# NCU02513 ATP-dependent (S)-NAD(P)H-hydrate dehydratase in Neurospora crassa

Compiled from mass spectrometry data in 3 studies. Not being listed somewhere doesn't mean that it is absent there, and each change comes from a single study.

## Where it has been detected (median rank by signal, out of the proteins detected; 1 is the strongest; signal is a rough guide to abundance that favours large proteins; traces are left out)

conidia: no. 370 of 3600 (1 study)
mycelium: no. 530 of 3600 (1 study)
cultured cells: no. 1100 of 3200 (2 studies, 830 to 1400)